**GTP-binding protein rho1 (rho1), Schizosaccharomyces pombe**

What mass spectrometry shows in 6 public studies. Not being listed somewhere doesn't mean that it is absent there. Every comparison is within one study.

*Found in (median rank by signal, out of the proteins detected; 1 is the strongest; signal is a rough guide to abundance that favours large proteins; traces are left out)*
* cultured cells  rank 340 of 1800 (4 studies, 300 to 880)

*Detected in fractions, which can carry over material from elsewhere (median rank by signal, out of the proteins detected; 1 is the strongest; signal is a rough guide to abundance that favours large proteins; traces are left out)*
* cultured cells, culture medium  rank 400 of 2800 (1 study)

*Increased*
* thiamine (5 h, slp1 repression) vs 0 h [fission yeast p41-nmt1:slp1 cells grown in EMM]: 1.6x (n=4)
* thiamine (6 h, slp1 repression) vs 0 h [fission yeast p41-nmt1:slp1 cells grown in EMM]: 1.8x (n=4)

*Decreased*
* phosphate-free medium for 12 h vs before starvation [Schizosaccharomyces pombe whole-cell lysates]: 1.3x
* phosphate-free medium for 24 h vs before starvation [Schizosaccharomyces pombe whole-cell lysates]: 1.4x